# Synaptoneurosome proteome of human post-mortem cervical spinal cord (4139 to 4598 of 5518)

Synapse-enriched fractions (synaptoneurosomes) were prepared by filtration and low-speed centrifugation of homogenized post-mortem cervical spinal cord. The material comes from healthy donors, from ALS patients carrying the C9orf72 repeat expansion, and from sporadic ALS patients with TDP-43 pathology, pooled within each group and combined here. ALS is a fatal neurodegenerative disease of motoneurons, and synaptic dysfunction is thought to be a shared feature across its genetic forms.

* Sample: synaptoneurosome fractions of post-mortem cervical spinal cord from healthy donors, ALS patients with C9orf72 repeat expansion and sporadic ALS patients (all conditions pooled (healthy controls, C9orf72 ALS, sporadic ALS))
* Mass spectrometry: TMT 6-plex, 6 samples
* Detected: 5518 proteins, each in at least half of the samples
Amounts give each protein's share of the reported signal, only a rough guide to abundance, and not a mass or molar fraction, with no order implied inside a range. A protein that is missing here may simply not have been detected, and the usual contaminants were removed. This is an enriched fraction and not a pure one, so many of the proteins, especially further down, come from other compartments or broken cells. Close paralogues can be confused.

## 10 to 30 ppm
gene name,protein id,protein name
AP1S1,P61966,AP-1 complex subunit sigma-1A
ARG1,P05089,Arginase-1
ASTN2,O75129,Astrotactin-2
ATG16L1,Q676U5,Autophagy-related protein 16-1
ATPAF2,Q8N5M1,ATP synthase mitochondrial F1 complex assembly factor 2
AZGP1,P25311,Zinc-alpha-2-glycoprotein
BRINP1,O60477,BMP/retinoic acid-inducible neural-specific protein 1
BST1,Q10588,ADP-ribosyl cyclase/cyclic ADP-ribose hydrolase 2
C2orf69,Q8N8R5,Mitochondrial protein C2orf69
C2orf76,Q3KRA6,UPF0538 protein C2orf76
CALD1,Q05682,Caldesmon
CBL,P22681,E3 ubiquitin-protein ligase CBL
CD2AP,Q9Y5K6,CD2-associated protein
CDC23,Q9UJX2,Cell division cycle protein 23 homolog
CHD5,Q8TDI0,Chromodomain-helicase-DNA-binding protein 5
CKMT2,P17540,"Creatine kinase S-type, mitochondrial"
CNKSR2,Q8WXI2,Connector enhancer of kinase suppressor of ras 2
CTSF,Q9UBX1,Cathepsin F
ELAVL1,Q15717,ELAV-like protein 1
ELP6,Q0PNE2,Elongator complex protein 6
EMILIN1,Q9Y6C2,EMILIN-1
ENY2,Q9NPA8,Transcription and mRNA export factor ENY2
EPN2,O95208,Epsin-2
FBXL15,Q9H469,F-box/LRR-repeat protein 15
FBXO6,Q9NRD1,F-box only protein 6
FCGR1A,P12314,High affinity immunoglobulin gamma Fc receptor I
FGD4,Q96M96,"FYVE, RhoGEF and PH domain-containing protein 4"
FUBP1,Q96AE4,Far upstream element-binding protein 1
G6PC3,Q9BUM1,Glucose-6-phosphatase 3
GRM7,Q14831,Metabotropic glutamate receptor 7
GTF2I,P78347,General transcription factor II-I
HAX1,O00165,HCLS1-associated protein X-1
IL6ST,P40189,Interleukin-6 receptor subunit beta
IPO11,Q9UI26,Importin-11
ISG15,P05161,Ubiquitin-like protein ISG15
KCNA6,P17658,Potassium voltage-gated channel subfamily A member 6
KLHL22,Q53GT1,Kelch-like protein 22
MAP2K3,P46734,Dual specificity mitogen-activated protein kinase kinase 3
MCUB,Q9NWR8,"Calcium uniporter regulatory subunit MCUb, mitochondrial"
MRC2,Q9UBG0,C-type mannose receptor 2
MRPL16,Q9NX20,Large ribosomal subunit protein uL16m
MRPL19,P49406,Large ribosomal subunit protein bL19m
MRPL3,P09001,Large ribosomal subunit protein uL3m
MRPL50,Q8N5N7,Large ribosomal subunit protein mL50
MRPS35,P82673,Small ribosomal subunit protein mS35
MRPS5,P82675,Small ribosomal subunit protein uS5m
MYO1A,Q9UBC5,Unconventional myosin-Ia
NAGA,P17050,Alpha-N-acetylgalactosaminidase
NDUFAF3,Q9BU61,NADH dehydrogenase [ubiquinone] 1 alpha subcomplex assembly factor 3
NOP56,O00567,Nucleolar protein 56
NOP58,Q9Y2X3,Nucleolar protein 58
NOTCH1,P46531,Neurogenic locus notch homolog protein 1
NUP214,P35658,Nuclear pore complex protein Nup214
NXN,Q6DKJ4,Nucleoredoxin
OSBPL6,Q9BZF3,Oxysterol-binding protein-related protein 6
OSTM1,Q86WC4,Osteopetrosis-associated transmembrane protein 1
PAM16,Q9Y3D7,Mitochondrial import inner membrane translocase subunit TIM16
PAPSS1,O43252,Bifunctional 3'-phosphoadenosine 5'-phosphosulfate synthase 1
PCDHGC3,Q9UN70,Protocadherin gamma-C3
PLEKHA7,Q6IQ23,Pleckstrin homology domain-containing family A member 7
PMM1,Q92871,Phosphomannomutase 1
POGLUT3,Q7Z4H8,Protein O-glucosyltransferase 3
PPP4R4,Q6NUP7,Serine/threonine-protein phosphatase 4 regulatory subunit 4
PRPS2,P11908,Ribose-phosphate pyrophosphokinase 2
PTEN,P60484,"Phosphatidylinositol 3,4,5-trisphosphate 3-phosphatase and dual-specificity protein phosphatase PTEN"
PWP1,Q13610,Periodic tryptophan protein 1 homolog
RAB15,P59190,Ras-related protein Rab-15
RAB27A,P51159,Ras-related protein Rab-27A
RAB28,P51157,Ras-related protein Rab-28
RAB3B,P20337,Ras-related protein Rab-3B
RAPGEF4,Q8WZA2,Rap guanine nucleotide exchange factor 4
RAPGEF5,Q92565,Rap guanine nucleotide exchange factor 5
RBM14,Q96PK6,RNA-binding protein 14
RGS20,O76081,Regulator of G-protein signaling 20
RIT1,Q92963,GTP-binding protein Rit1
RRAGD,Q9NQL2,Ras-related GTP-binding protein D
RUNDC3A,Q59EK9,RUN domain-containing protein 3A
SCARA3,Q6AZY7,Scavenger receptor class A member 3
SELENOT,P62341,Thioredoxin reductase-like selenoprotein T
SHROOM2,Q13796,Protein Shroom2
SLC16A3,O15427,Monocarboxylate transporter 4
SLC23A2,Q9UGH3,Solute carrier family 23 member 2
SMG1,Q96Q15,Serine/threonine-protein kinase SMG1
SNX7,Q9UNH6,Sorting nexin-7
SPATA7,Q9P0W8,Spermatogenesis-associated protein 7
SRA1,Q9HD15,Steroid receptor RNA activator 1
SYNGR1,O43759,Synaptogyrin-1
SYNPO2,Q9UMS6,Synaptopodin-2
TBC1D4,O60343,TBC1 domain family member 4
TBL2,Q9Y4P3,Transducin beta-like protein 2
TIMM21,Q9BVV7,Mitochondrial import inner membrane translocase subunit Tim21
TMEM63C,Q9P1W3,Osmosensitive cation channel TMEM63C
TMSB4X,P62328,Thymosin beta-4
TTC19,Q6DKK2,"Tetratricopeptide repeat protein 19, mitochondrial"
TTC28,Q96AY4,Tetratricopeptide repeat protein 28
TTC9C,Q8N5M4,Tetratricopeptide repeat protein 9C
TTPAL,Q9BTX7,Alpha-tocopherol transfer protein-like
TXLNA,P40222,Alpha-taxilin
UNK,Q9C0B0,RING finger protein unkempt homolog
USP10,Q14694,Ubiquitin carboxyl-terminal hydrolase 10
VAMP7,P51809,Vesicle-associated membrane protein 7
WDR20,Q8TBZ3,WD repeat-containing protein 20
ZC3H7A,Q8IWR0,Zinc finger CCCH domain-containing protein 7A
ZFYVE16,Q7Z3T8,Zinc finger FYVE domain-containing protein 16
ZNF521,Q96K83,Zinc finger protein 521
ZNFX1,Q9P2E3,NFX1-type zinc finger-containing protein 1

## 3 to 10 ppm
gene,protein id,name
AAGAB,Q6PD74,Alpha- and gamma-adaptin-binding protein p34
ABCA3,Q99758,Phospholipid-transporting ATPase ABCA3
ABHD17C,Q6PCB6,Alpha/beta hydrolase domain-containing protein 17C
ABTB2,Q8N961,Ankyrin repeat and BTB/POZ domain-containing protein 2
ACBD3,Q9H3P7,Golgi resident protein GCP60
ACSM5,Q6NUN0,"Acyl-coenzyme A synthetase ACSM5, mitochondrial"
ACTR3B,Q9P1U1,Actin-related protein 3B
ACVR1,Q04771,Activin receptor type-1
ADAM15,Q13444,Disintegrin and metalloproteinase domain-containing protein 15
AGO3/AGO4,Q9H9G7,Protein argonaute-3
AJM1,C9J069,Apical junction component 1 homolog
AKAP11,Q9UKA4,A-kinase anchor protein 11
AKAP7,Q9P0M2,A-kinase anchor protein 7 isoform gamma
ALPL,P05186,"Alkaline phosphatase, tissue-nonspecific isozyme"
ANKRD16,Q6P6B7,Ankyrin repeat domain-containing protein 16
ANKRD18B/ANKRD18A,A2A2Z9,Ankyrin repeat domain-containing protein 18B
ANKRD28,O15084,Serine/threonine-protein phosphatase 6 regulatory ankyrin repeat subunit A
ANKS1A,Q92625,Ankyrin repeat and SAM domain-containing protein 1A
ANTXR2,P58335,Anthrax toxin receptor 2
AP5Z1,O43299,AP-5 complex subunit zeta-1
APBB1IP,Q7Z5R6,Amyloid beta A4 precursor protein-binding family B member 1-interacting protein
APOC3,P02656,Apolipoprotein C-III
ARAF,P10398,Serine/threonine-protein kinase A-Raf
ARHGAP28,Q9P2N2,Rho GTPase-activating protein 28
ARHGEF11,O15085,Rho guanine nucleotide exchange factor 11
ARL5A,Q9Y689,ADP-ribosylation factor-like protein 5A
ARMC8,Q8IUR7,Armadillo repeat-containing protein 8
ASAP2,O43150,"Arf-GAP with SH3 domain, ANK repeat and PH domain-containing protein 2"
ASIC1,P78348,Acid-sensing ion channel 1
ATE1,O95260,Arginyl-tRNA--protein transferase 1
ATG13,O75143,Autophagy-related protein 13
ATG2A,Q2TAZ0,Autophagy-related protein 2 homolog A
ATP13A2,Q9NQ11,Polyamine-transporting ATPase 13A2
ATP6V1G1,O75348,V-type proton ATPase subunit G 1
B4GAT1,O43505,"Beta-1,4-glucuronyltransferase 1"
BARGIN/SH3BP1,Q6ZT62,Bargin
BBS7,Q8IWZ6,BBSome complex member BBS7
BOLA1,Q9Y3E2,BolA-like protein 1
BORCS8,Q96FH0,BLOC-1-related complex subunit 8
BPNT2,Q9NX62,"Golgi-resident adenosine 3',5'-bisphosphate 3'-phosphatase"
BRI3BP,Q8WY22,BRI3-binding protein
BZW2,Q9Y6E2,eIF5-mimic protein 1
C17orf75,Q9HAS0,Protein Njmu-R1
C1QB,P02746,Complement C1q subcomponent subunit B
C5,P01031,Complement C5
C9orf72,Q96LT7,Guanine nucleotide exchange factor C9orf72
CADPS2,Q86UW7,Calcium-dependent secretion activator 2
CAMKK1,Q8N5S9,Calcium/calmodulin-dependent protein kinase kinase 1
CASKIN2,Q8WXE0,Caskin-2
CASP6,P55212,Caspase-6
CAVIN2,O95810,Caveolae-associated protein 2
CCAR1,Q8IX12,Cell division cycle and apoptosis regulator protein 1
CCDC124,Q96CT7,Coiled-coil domain-containing protein 124
CCP110,O43303,Centriolar coiled-coil protein of 110 kDa
CDR2L,Q86X02,Cerebellar degeneration-related protein 2-like
CEP41,Q9BYV8,Centrosomal protein of 41 kDa
CERS6/CERS5,Q6ZMG9,Ceramide synthase 6
CFAP36,Q96G28,Cilia- and flagella-associated protein 36
CHKB,Q9Y259,Choline/ethanolamine kinase
CIAO2B,Q9Y3D0,Cytosolic iron-sulfur assembly component 2B
CIAO3,Q9H6Q4,Cytosolic iron-sulfur assembly component 3
CLCN4,P51793,H(+)/Cl(-) exchange transporter 4
CLEC16A,Q2KHT3,Protein CLEC16A
CLSTN3,Q9BQT9,Calsyntenin-3
CLVS2,Q5SYC1,Clavesin-2
CNK3/IPCEF1/CNKSR3,G9CGD6,CNK3/IPCEF1 fusion protein
CNOT9,Q92600,CCR4-NOT transcription complex subunit 9
COG1,Q8WTW3,Conserved oligomeric Golgi complex subunit 1
COG4,Q9H9E3,Conserved oligomeric Golgi complex subunit 4
COG8,Q96MW5,Conserved oligomeric Golgi complex subunit 8
COPS7B,Q9H9Q2,COP9 signalosome complex subunit 7b
COQ7,Q99807,"NADPH-dependent 3-demethoxyubiquinone 3-hydroxylase, mitochondrial"
COX17,Q14061,Cytochrome c oxidase copper chaperone
CPSF7,Q8N684,Cleavage and polyadenylation specificity factor subunit 7
CREG1,O75629,Protein CREG1
CTTNBP2,Q8WZ74,Cortactin-binding protein 2
CYBRD1,Q53TN4,Plasma membrane ascorbate-dependent reductase CYBRD1
CYP20A1,Q6UW02,Cytochrome P450 20A1
DAPK1,P53355,Death-associated protein kinase 1
DAPK2/DAPK3,Q9UIK4,Death-associated protein kinase 2
DCAF8,Q5TAQ9,DDB1- and CUL4-associated factor 8
DCPS,Q96C86,m7GpppX diphosphatase
DDC,P20711,Aromatic-L-amino-acid decarboxylase
DDX3Y,O15523,ATP-dependent RNA helicase DDX3Y
DGKE,P52429,Diacylglycerol kinase epsilon
DGKZ,Q13574,Diacylglycerol kinase zeta
DIXDC1,Q155Q3,Dixin
DLG5,Q8TDM6,Disks large homolog 5
DNAL1,Q4LDG9,Dynein axonemal light chain 1
DPP9,Q86TI2,Dipeptidyl peptidase 9
DPY19L3,Q6ZPD9,Protein C-mannosyl-transferase DPY19L3
DUS3L,Q96G46,tRNA-dihydrouridine(47) synthase [NAD(P)(+)]-like
DUSP12,Q9UNI6,Dual specificity protein phosphatase 12
EHBP1,Q8NDI1,EH domain-binding protein 1
EIF4E2,O60573,Eukaryotic translation initiation factor 4E type 2
EIF4E3,Q8N5X7,Eukaryotic translation initiation factor 4E type 3
ELAPOR2,A8MWY0,Endosome/lysosome-associated apoptosis and autophagy regulator family member 2
EMC10,Q5UCC4,ER membrane protein complex subunit 10
EMC8,O43402,ER membrane protein complex subunit 8
ENSA,O43768,Alpha-endosulfine
ERBB2/ERBB4,P04626,Receptor tyrosine-protein kinase erbB-2
F8A1,P23610,40-kDa huntingtin-associated protein
FABP4,P15090,"Fatty acid-binding protein, adipocyte"
FAM114A1,Q8IWE2,Protein NOXP20
FAM118B,Q9BPY3,Protein FAM118B
FARP2,O94887,"FERM, ARHGEF and pleckstrin domain-containing protein 2"
FASTKD5,Q7L8L6,"FAST kinase domain-containing protein 5, mitochondrial"
FBL,P22087,rRNA 2'-O-methyltransferase fibrillarin
FBXO22,Q8NEZ5,F-box only protein 22
FBXO30,Q8TB52,F-box only protein 30
FCHO2,Q0JRZ9,F-BAR domain only protein 2
FGFR3,P22607,Fibroblast growth factor receptor 3
FHIP2A,Q5W0V3,FHF complex subunit HOOK interacting protein 2A
FIG4,Q92562,Polyphosphoinositide phosphatase
FLAD1,Q8NFF5,FAD synthase
FPGT,O14772,Fucose-1-phosphate guanylyltransferase
FRRS1L,Q9P0K9,DOMON domain-containing protein FRRS1L
FUCA1,P04066,Tissue alpha-L-fucosidase
G3BP1,Q13283,Ras GTPase-activating protein-binding protein 1
GALNS,P34059,N-acetylgalactosamine-6-sulfatase
GAS2,O43903,Growth arrest-specific protein 2
GATB,O75879,"Glutamyl-tRNA(Gln) amidotransferase subunit B, mitochondrial"
GIT2,Q14161,ARF GTPase-activating protein GIT2
GNG5,P63218,Guanine nucleotide-binding protein G(I)/G(S)/G(O) subunit gamma-5
GOLGA7B,Q2TAP0,Golgin subfamily A member 7B
GOLGB1,Q14789,Golgin subfamily B member 1
GPC5,P78333,Glypican-5
GPCPD1,Q9NPB8,Glycerophosphocholine phosphodiesterase GPCPD1
GPT,P24298,Alanine aminotransferase 1
GSTA4,O15217,Glutathione S-transferase A4
GUF1,Q8N442,"Translation factor GUF1, mitochondrial"
HCCS,P53701,Holocytochrome c-type synthase
HDAC2,Q92769,Histone deacetylase 2
HDDC3,Q8N4P3,"Guanosine-3',5'-bis(diphosphate) 3'-pyrophosphohydrolase MESH1"
HERC2,O95714,E3 ubiquitin-protein ligase HERC2
HIF1AN,Q9NWT6,Hypoxia-inducible factor 1-alpha inhibitor
HIKESHI,Q53FT3,Protein Hikeshi
HMGN4,O00479,High mobility group nucleosome-binding domain-containing protein 4
HOMER3,Q9NSC5,Homer protein homolog 3
HOPX,Q9BPY8,Homeodomain-only protein
HSD17B7,P56937,3-keto-steroid reductase/17-beta-hydroxysteroid dehydrogenase 7
HSPA14,Q0VDF9,Heat shock 70 kDa protein 14
HSPA1L,P34931,Heat shock 70 kDa protein 1-like
HTRA2,O43464,"Serine protease HTRA2, mitochondrial"
IKBKB,O14920,Inhibitor of nuclear factor kappa-B kinase subunit beta
INPP4B,O15327,Inositol polyphosphate 4-phosphatase type II
IQSEC3,Q9UPP2,IQ motif and SEC7 domain-containing protein 3
ITPRID2,P28290,Protein ITPRID2
ITSN2,Q9NZM3,Intersectin-2
JMY,Q8N9B5,Junction-mediating and -regulatory protein
KATNB1,Q9BVA0,Katanin p80 WD40 repeat-containing subunit B1
KCND2,Q9NZV8,A-type voltage-gated potassium channel KCND2
KIF1B,O60333,Kinesin-like protein KIF1B
KIT,P10721,Mast/stem cell growth factor receptor Kit
KLHL11,Q9NVR0,Kelch-like protein 11
KPNA1,P52294,Importin subunit alpha-5
LAMC1,P11047,Laminin subunit gamma-1
LARP6,Q9BRS8,La-related protein 6
LBR,Q14739,Delta(14)-sterol reductase LBR
LGI2,Q8N0V4,Leucine-rich repeat LGI family member 2
LIMA1,Q9UHB6,LIM domain and actin-binding protein 1
LIMK2,P53671,LIM domain kinase 2
LINGO1,Q96FE5,Leucine-rich repeat and immunoglobulin-like domain-containing nogo receptor-interacting protein 1
LRP4,O75096,Low-density lipoprotein receptor-related protein 4
LRRC1,Q9BTT6,Leucine-rich repeat-containing protein 1
LRRFIP1,Q32MZ4,Leucine-rich repeat flightless-interacting protein 1
LUZP1,Q86V48,Leucine zipper protein 1
MACROD2,A1Z1Q3,ADP-ribose glycohydrolase MACROD2
MAPK12/MAPK13,P53778,Mitogen-activated protein kinase 12
MAPK4,P31152,Mitogen-activated protein kinase 4
MAPKAP1,Q9BPZ7,Target of rapamycin complex 2 subunit MAPKAP1
MARK4,Q96L34,MAP/microtubule affinity-regulating kinase 4
MDGA2,Q7Z553,MAM domain-containing glycosylphosphatidylinositol anchor protein 2
MFSD6,Q6ZSS7,Major facilitator superfamily domain-containing protein 6
MIA2,Q96PC5,Melanoma inhibitory activity protein 2
MICU1,Q9BPX6,"Calcium uptake protein 1, mitochondrial"
MIF4GD,A9UHW6,MIF4G domain-containing protein
MRPL14,Q6P1L8,Large ribosomal subunit protein uL14m
MRPL17,Q9NRX2,Large ribosomal subunit protein bL17m
MRPL18,Q9H0U6,Large ribosomal subunit protein uL18m
MRPL23,Q16540,Large ribosomal subunit protein uL23m
MRPL37,Q9BZE1,Large ribosomal subunit protein mL37
MRPL41,Q8IXM3,Large ribosomal subunit protein mL41
MRPL45,Q9BRJ2,Large ribosomal subunit protein mL45
MRPS12,O15235,Small ribosomal subunit protein uS12m
MRPS14,O60783,Small ribosomal subunit protein uS14m
MRPS24,Q96EL2,Small ribosomal subunit protein uS3m
MRPS30,Q9NP92,Large ribosomal subunit protein mL65
MRPS9,P82933,Small ribosomal subunit protein uS9m
MRS2,Q9HD23,"Magnesium transporter MRS2 homolog, mitochondrial"
MSI1,O43347,RNA-binding protein Musashi homolog 1
MSRB2,Q9Y3D2,"Methionine-R-sulfoxide reductase B2, mitochondrial"
MTRR,Q9UBK8,Methionine synthase reductase
MTTP,P55157,Microsomal triglyceride transfer protein large subunit
MYH11,P35749,Myosin-11
MYO1F,O00160,Unconventional myosin-If
MYO5C,Q9NQX4,Unconventional myosin-Vc
NAAA,Q02083,N-acylethanolamine-hydrolyzing acid amidase
NAPRT,Q6XQN6,Nicotinate phosphoribosyltransferase
NAV2,Q8IVL1,Neuron navigator 2
NDUFB3,O43676,NADH dehydrogenase [ubiquinone] 1 beta subcomplex subunit 3
NGLY1,Q96IV0,Peptide-N(4)-(N-acetyl-beta-glucosaminyl)asparagine amidase
NLRC5,Q86WI3,Protein NLRC5
NME7,Q9Y5B8,Nucleoside diphosphate kinase homolog 7
NMT2,O60551,Glycylpeptide N-tetradecanoyltransferase 2
NOTCH2,Q04721,Neurogenic locus notch homolog protein 2
NPR2,P20594,Atrial natriuretic peptide receptor 2
NTNG1,Q9Y2I2,Netrin-G1
NUCB2,P80303,Nucleobindin-2
NUDT1,P36639,Oxidized purine nucleoside triphosphate hydrolase
NUDT15,Q9NV35,Nucleotide triphosphate diphosphatase NUDT15
OAS2,P29728,2'-5'-oligoadenylate synthase 2
OAS3,Q9Y6K5,2'-5'-oligoadenylate synthase 3
OSGEP,Q9NPF4,tRNA N6-adenosine threonylcarbamoyltransferase
OSGEPL1,Q9H4B0,"tRNA N6-adenosine threonylcarbamoyltransferase, mitochondrial"
PABPC1L2A,Q5JQF8,Polyadenylate-binding protein 1-like 2
PACC1,Q9H813,Proton-activated chloride channel
PARL,Q9H300,"Presenilin-associated rhomboid-like protein, mitochondrial"
PARVB,Q9HBI1,Beta-parvin
PARVG,Q9HBI0,Gamma-parvin
PCBP4,P57723,Poly(rC)-binding protein 4
PDE2A,O00408,"cGMP-dependent 3',5'-cyclic phosphodiesterase"
PECAM1,P16284,Platelet endothelial cell adhesion molecule
PEX10,O60683,Peroxisome biogenesis factor 10
PGBD5,Q8N414,PiggyBac transposable element-derived protein 5
PHYH,O14832,"Phytanoyl-CoA dioxygenase, peroxisomal"
PIP4P1,Q86T03,"Type 1 phosphatidylinositol 4,5-bisphosphate 4-phosphatase"
PLCB4,Q15147,"1-phosphatidylinositol 4,5-bisphosphate phosphodiesterase beta-4"
PLXNA3,P51805,Plexin-A3
PNOC,Q13519,Prepronociceptin
POLR2B,P30876,DNA-directed RNA polymerase II subunit RPB2
POMGNT2,Q8NAT1,"Protein O-linked-mannose beta-1,4-N-acetylglucosaminyltransferase 2"
PPFIBP1,Q86W92,Liprin-beta-1
PPM1K,Q8N3J5,Protein phosphatase Mn(2+)-dependent 1K
PPM1L,Q5SGD2,Protein phosphatase 1L
PPP1R11,O60927,E3 ubiquitin-protein ligase PPP1R11
PPP1R2/PPP1R2B,P41236,Protein phosphatase inhibitor 2
PPP2R2D,Q66LE6,Serine/threonine-protein phosphatase 2A 55 kDa regulatory subunit B delta isoform
PPP2R5C,Q13362,Serine/threonine-protein phosphatase 2A 56 kDa regulatory subunit gamma isoform
PPP6R1,Q9UPN7,Serine/threonine-protein phosphatase 6 regulatory subunit 1
PPTC7,Q8NI37,Protein phosphatase PTC7 homolog
PSMB10,P40306,Proteasome subunit beta type-10
PSMB6,P28072,Proteasome subunit beta type-6
PSME3,P61289,Proteasome activator complex subunit 3
PSMG3,Q9BT73,Proteasome assembly chaperone 3
PTBP2,Q9UKA9,Polypyrimidine tract-binding protein 2
PTER,Q96BW5,N-acetyltaurine hydrolase
PTK2B,Q14289,Protein-tyrosine kinase 2-beta
PTMS,P20962,Parathymosin
PTRH1,Q86Y79,Peptidyl-tRNA hydrolase
PTTG1IP,P53801,Pituitary tumor-transforming gene 1 protein-interacting protein
PYCARD,Q9ULZ3,Apoptosis-associated speck-like protein containing a CARD
RABGAP1L,B7ZAP0,"Rab GTPase-activating protein 1-like, isoform 10"
RAP1GAP2,Q684P5,Rap1 GTPase-activating protein 2
RASGRP3,Q8IV61,Ras guanyl-releasing protein 3
RBBP7,Q16576,Histone-binding protein RBBP7
RBKS,Q9H477,Ribokinase
RCC2,Q9P258,Protein RCC2
REPS1,Q96D71,RalBP1-associated Eps domain-containing protein 1
RHBDF1,Q96CC6,Inactive rhomboid protein 1
RHPN2/RHPN2P1,Q8IUC4,Rhophilin-2
RMND5A,Q9H871,E3 ubiquitin-protein transferase RMND5A
RNF31,Q96EP0,E3 ubiquitin-protein ligase RNF31
ROBO1,Q9Y6N7,Roundabout homolog 1
ROMO1,P60602,Reactive oxygen species modulator 1
RPS6KA5,O75582,Ribosomal protein S6 kinase alpha-5
SAFB,Q15424,Scaffold attachment factor B1
SARAF,Q96BY9,Store-operated calcium entry-associated regulatory factor
SART3,Q15020,"Spliceosome associated factor 3, U4/U6 recycling protein"
SCGN,O76038,Secretagogin
SCN2B,O60939,Sodium channel regulatory subunit beta-2
SCN8A,Q9UQD0,Sodium channel protein type 8 subunit alpha
SDF2,Q99470,Stromal cell-derived factor 2
SDF2L1,Q9HCN8,Stromal cell-derived factor 2-like protein 1
SEC16A,O15027,Protein transport protein Sec16A
SELENOO,Q9BVL4,"Protein adenylyltransferase SelO, mitochondrial"
SERPINB8,P50452,Serpin B8
SERPINF1,P36955,Pigment epithelium-derived factor
SEZ6L2,Q6UXD5,Seizure 6-like protein 2
SF3B5,Q9BWJ5,Splicing factor 3B subunit 5
SF3B6,Q9Y3B4,Splicing factor 3B subunit 6
SHARPIN,Q9H0F6,Sharpin
SHROOM1,Q2M3G4,Protein Shroom1
SIAE,Q9HAT2,Sialate O-acetylesterase
SIPA1L2,Q9P2F8,Signal-induced proliferation-associated 1-like protein 2
SLC11A2,P49281,Natural resistance-associated macrophage protein 2
SLC22A23,A1A5C7,Solute carrier family 22 member 23
SLC25A36,Q96CQ1,Solute carrier family 25 member 36
SLC25A51/SLC25A52,Q9H1U9,Mitochondrial nicotinamide adenine dinucleotide transporter SLC25A51
SLC38A3,Q99624,Sodium-coupled neutral amino acid transporter 3
SLC39A10,Q9ULF5,Zinc transporter ZIP10
SLC39A14,Q15043,Metal cation symporter ZIP14
SLC43A2,Q8N370,Large neutral amino acids transporter small subunit 4
SLC46A1,Q96NT5,Proton-coupled folate transporter
SLC5A11,Q8WWX8,Sodium/myo-inositol cotransporter 2
SLC7A2,P52569,Cationic amino acid transporter 2
SLC8A3,P57103,Sodium/calcium exchanger 3
SLC9A9,Q8IVB4,Sodium/hydrogen exchanger 9
SLMAP,Q14BN4,Sarcolemmal membrane-associated protein
SMARCC2,Q8TAQ2,SWI/SNF complex subunit SMARCC2
SMCR8,Q8TEV9,Guanine nucleotide exchange protein SMCR8
SNF8,Q96H20,Vacuolar-sorting protein SNF8
SNRPA1,P09661,U2 small nuclear ribonucleoprotein A'
SNRPE,P62304,Small nuclear ribonucleoprotein E
SNX15,Q9NRS6,Sorting nexin-15
SNX24,Q9Y343,Sorting nexin-24
SNX25,Q9H3E2,Sorting nexin-25
SRC,P12931,Proto-oncogene tyrosine-protein kinase Src
SSRP1,Q08945,FACT complex subunit SSRP1
STK38,Q15208,Serine/threonine-protein kinase 38
STMN2,Q93045,Stathmin-2
STMN4,Q9H169,Stathmin-4
STRADA,Q7RTN6,STE20-related kinase adapter protein alpha
STX16,O14662,Syntaxin-16
STX18,Q9P2W9,Syntaxin-18
SYTL2,Q9HCH5,Synaptotagmin-like protein 2
TANC1,Q9C0D5,Protein TANC1
TBL1XR1,Q9BZK7,F-box-like/WD repeat-containing protein TBL1XR1
TERF2IP,Q9NYB0,Telomeric repeat-binding factor 2-interacting protein 1
TESK2,Q96S53,Dual specificity testis-specific protein kinase 2
TEX264,Q9Y6I9,Testis-expressed protein 264
TIGAR,Q9NQ88,"Fructose-2,6-bisphosphatase TIGAR"
TIMMDC1,Q9NPL8,"Complex I assembly factor TIMMDC1, mitochondrial"
TMC6,Q7Z403,Transmembrane channel-like protein 6
TMCC1,O94876,Transmembrane and coiled-coil domains protein 1
TMED8,Q6PL24,Protein TMED8
TMEM120A,Q9BXJ8,Transmembrane protein 120A
TMEM151A,Q8N4L1,Transmembrane protein 151A
TMEM35A,Q53FP2,Novel acetylcholine receptor chaperone
TMEM87A,Q8NBN3,Transmembrane protein 87A
TMEM94,Q12767,Transmembrane protein 94
TMPO,P42167,"Lamina-associated polypeptide 2, isoforms beta/gamma"
TPCN1,Q9ULQ1,Two pore channel protein 1
TRAFD1,O14545,TRAF-type zinc finger domain-containing protein 1
TRAPPC13,A5PLN9,Trafficking protein particle complex subunit 13
TRAPPC14,Q8WVR3,Trafficking protein particle complex subunit 14
TRAPPC2L,Q9UL33,Trafficking protein particle complex subunit 2-like protein
TRAPPC3,O43617,Trafficking protein particle complex subunit 3
TRIOBP,Q9H2D6,TRIO and F-actin-binding protein
TRPV1,Q8NER1,Transient receptor potential cation channel subfamily V member 1
TXNL4A,P83876,Thioredoxin-like protein 4A
UBAP2L,Q14157,Ubiquitin-associated protein 2-like
UBE2R2,Q712K3,Ubiquitin-conjugating enzyme E2 R2
UBL5,Q9BZL1,Ubiquitin-like protein 5
UBR2,Q8IWV8,E3 ubiquitin-protein ligase UBR2
UBR3,Q6ZT12,E3 ubiquitin-protein ligase UBR3
UROD,P06132,Uroporphyrinogen decarboxylase
USP40,Q9NVE5,Ubiquitin carboxyl-terminal hydrolase 40
VPS37B,Q9H9H4,Vacuolar protein sorting-associated protein 37B
WDR13,Q9H1Z4,WD repeat-containing protein 13
WDR26,Q9H7D7,WD repeat-containing protein 26
ZDHHC20,Q5W0Z9,Palmitoyltransferase ZDHHC20
ZNF462,Q96JM2,Zinc finger protein 462
ZYX,Q15942,Zyxin